Title: Trafficking protein particle complex subunit 6A, putative (PF3D7_0618700) in Plasmodium falciparum

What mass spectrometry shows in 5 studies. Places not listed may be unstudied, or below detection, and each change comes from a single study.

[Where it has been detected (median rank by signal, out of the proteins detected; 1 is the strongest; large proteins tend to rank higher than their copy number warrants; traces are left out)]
cultured cells; #1200 of 3800 (2 studies, 940 to 1400)
gametocytes; #1400 of 4300 (1 study)
stage V gametocytes; #1200 of 2300 (1 study)
asexual blood stage (Plasmodium falciparum with Homo sapiens); #2100 of 5900 (1 study)
cultured cells (Plasmodium falciparum with Homo sapiens); #1700 of 2600 (1 study)